== TG 26:1_18:1_18:1 ==

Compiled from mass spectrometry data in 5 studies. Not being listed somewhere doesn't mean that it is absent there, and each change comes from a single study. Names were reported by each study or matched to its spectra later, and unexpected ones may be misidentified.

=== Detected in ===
* superior frontal grey matter (Homo sapiens) [1 study]
* superior frontal white matter (Homo sapiens) [1 study]
* superior parietal grey matter (Homo sapiens) [1 study]
* superior parietal white matter (Homo sapiens) [1 study]
* A375 cells (Homo sapiens) [1 study]
* MIA PaCa-2 cells (Homo sapiens) [1 study]
* liver (Mus musculus) [1 study]

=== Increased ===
* hepatocyte-specific Fitm2 knockout vs floxed control, in liver of chow-fed mice: 2.4x (n=5)
* 3 days after induction of differentiation vs preadipocytes, in primary human subcutaneous white preadipocytes expanded in culture and differentiated into adipocytes: 3.9x (n=3)